# Rattus norvegicus Zfp207 (RCG33491, isoform CRA_b)

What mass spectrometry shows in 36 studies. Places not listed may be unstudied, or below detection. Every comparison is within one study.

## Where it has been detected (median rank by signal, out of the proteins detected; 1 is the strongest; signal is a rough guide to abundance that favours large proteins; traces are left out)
* heart primordium — no. 730 of 7200 (1 study)
* primitive heart tube — no. 890 of 7100 (1 study)
* INS-1E cells — no. 1100 of 10000 (1 study)
* thymus — no. 850 of 3800 (1 study)
* INS-1 cells — no. 1000 of 5000 (1 study)
* cultured neuronal cells — no. 1200 of 6300 (1 study)
* PC12 cells — no. 1300 of 3700 (2 studies, 1200 to 1400)
* astrocytes — no. 1300 of 3700 (1 study)
* cortical neurons — no. 1300 of 3300 (2 studies, 600 to 1900)
* RCS cells — no. 1500 of 3400 (1 study)
* R28 cells — no. 2200 of 4200 (1 study)
* right atrium — no. 2600 of 5700 (1 study)
* hippocampus — no. 2500 of 5200 (6 studies, 1900 to 3700)
* left atrium — no. 2700 of 5600 (1 study)
* cardiomyocytes — no. 2200 of 4000 (3 studies, 1900 to 2900)
* liver — no. 2300 of 3900 (4 studies, 1400 to 2800)
* heart left ventricle — no. 2200 of 3300 (1 study)
* left ventricle — no. 2900 of 5400 (1 study)
* cerebellum molecular layer — no. 2800 of 5100 (1 study)
* right ventricle — no. 2900 of 5300 (1 study)
* prostate — no. 2600 of 3900 (1 study)
* spermatids — no. 2800 of 4200 (1 study)
* Sertoli cells — no. 2900 of 4400 (1 study)
* medial amygdala — no. 3000 of 4500 (1 study)
* heart — no. 3000 of 4400 (3 studies, 2700 to 4500)
* spermatocytes — no. 3000 of 4300 (1 study)
* cerebellar white matter — no. 3300 of 4900 (1 study)
* neurointermediate lobe of pituitary — no. 4600 of 7800 (1 study)

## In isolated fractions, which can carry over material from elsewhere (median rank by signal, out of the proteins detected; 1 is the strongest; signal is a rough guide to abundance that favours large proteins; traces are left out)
* INS-1E cells, membranes — no. 480 of 9300 (1 study)
* forebrain, nucleus — no. 220 of 850 (1 study)
* INS-1E cells, nucleus — no. 2000 of 9300 (1 study)

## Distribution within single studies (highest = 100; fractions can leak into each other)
* fractions of INS-1E cells: membranes 100, whole 36, nucleus 19, cytoplasm 12

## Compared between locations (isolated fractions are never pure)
* cardiac fibroblasts vs cardiomyocytes [Rattus norvegicus]: 2.6× lower (n=3)
* cytoplasm vs total lysate [Rattus norvegicus INS-1E cells]: 4.1× lower (n=3)
* membrane fraction vs total lysate [Rattus norvegicus INS-1E cells]: 2× higher (n=3)
* nucleus vs total lysate [Rattus norvegicus INS-1E cells]: 2× lower (n=3)